== Bos taurus MMP14 – Matrix metalloproteinase-14 ==

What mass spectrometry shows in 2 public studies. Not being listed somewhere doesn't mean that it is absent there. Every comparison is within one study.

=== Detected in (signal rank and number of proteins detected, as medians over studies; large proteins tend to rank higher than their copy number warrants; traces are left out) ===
myoblasts; #250 of 4800 (1 study)

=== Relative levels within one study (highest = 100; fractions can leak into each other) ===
ovarian cortex decellularized extracellular matrix 100, endometrium decellularized extracellular matrix 69, ovarian medulla decellularized extracellular matrix 64, oviduct decellularized extracellular matrix 24

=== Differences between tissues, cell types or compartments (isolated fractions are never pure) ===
endometrium vs oviduct, in Bos taurus decellularized extracellular matrix: 2.4x higher (n=10)